**XP_017261111.1 (cytochrome c oxidase subunit 5A, mitochondrial-like), Kryptolebias marmoratus**

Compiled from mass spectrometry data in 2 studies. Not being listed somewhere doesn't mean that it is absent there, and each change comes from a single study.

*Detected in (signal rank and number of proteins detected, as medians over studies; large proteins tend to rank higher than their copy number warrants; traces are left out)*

liver; rank 220 of 800 (1 study)
brain; rank 310 of 810 (1 study)
forebrain; rank 450 of 1200 (1 study)